Title: MSD3 (Mn superoxide dismutase___(1 of 1) PTHR11404:SF22 - 37S RIBOSOMAL PROTEIN S26, MITOCHONDRIAL), Chlamydomonas reinhardtii

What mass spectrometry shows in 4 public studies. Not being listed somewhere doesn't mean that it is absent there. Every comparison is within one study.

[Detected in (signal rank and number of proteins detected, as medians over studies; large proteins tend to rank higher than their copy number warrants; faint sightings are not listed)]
cultured cells  no. 1900 of 5300 (2 studies, 1700 to 2200)

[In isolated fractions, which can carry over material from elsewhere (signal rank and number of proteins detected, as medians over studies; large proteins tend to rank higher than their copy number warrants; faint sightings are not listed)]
cultured cells, extracellular vesicles  no. 300 of 1400 (1 study)

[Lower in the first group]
high light for 24 h vs normal light — Chlamydomonas reinhardtii cells grown photoautotrophically in TP medium (strains CC-124, CC-125 and CC-4375 IFT46::YFP) — quantified only in normal light (n=12)